UFL1 (E3 UFM1-protein ligase 1) in Sus scrofa

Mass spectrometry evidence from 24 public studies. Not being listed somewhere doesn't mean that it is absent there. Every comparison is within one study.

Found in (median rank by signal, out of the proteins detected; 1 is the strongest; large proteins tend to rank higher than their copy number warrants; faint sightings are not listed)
pancreas — rank 500 of 6500 (2 studies, 420 to 580)
pituitary gland — rank 710 of 6400 (1 study)
pancreatic ductal organoids — rank 1100 of 8300 (1 study)
left atrium — rank 1100 of 5200 (1 study)
right atrium — rank 1200 of 5200 (1 study)
liver — rank 1200 of 5600 (1 study)
proximal colon — rank 1000 of 3500 (1 study)
left ventricle — rank 1300 of 5000 (1 study)
right ventricle — rank 1300 of 5000 (1 study)
stomach fundus — rank 980 of 2400 (1 study)
anterior pituitary cells — rank 1700 of 6400 (1 study)
granulosa cells — rank 1300 of 3700 (2 studies, 1200 to 1500)
cecum — rank 1300 of 3500 (1 study)
lung — rank 1200 of 2800 (2 studies, 610 to 1800)
vocal fold — rank 910 of 1600 (1 study)
kidney — rank 1300 of 3300 (1 study)
lung — rank 1900 of 6100 (1 study)
endometrium — rank 1800 of 5100 (1 study)
ileum — rank 1500 of 3300 (1 study)
peripheral blood mononuclear cells — rank 1400 of 2800 (1 study)
duodenum — rank 1600 of 3500 (1 study)
lung lower lobe — rank 1500 of 3200 (1 study)
oocytes — rank 1100 of 1700 (1 study)
artery — rank 1300 of 2100 (1 study)
lung upper lobe — rank 1500 of 2900 (1 study)
distal colon — rank 1600 of 3200 (1 study)
skeletal muscle — rank 1700 of 3000 (1 study)
longissimus dorsi muscle — rank 2200 of 5100 (1 study)
caudate nucleus — rank 2300 of 5100 (1 study)
stomach pylorus — rank 1800 of 3000 (1 study)
jejunum — rank 2000 of 3500 (1 study)
airway leukocytes — rank 1700 of 2400 (1 study)
cerebral cortex — rank 2700 of 4600 (1 study)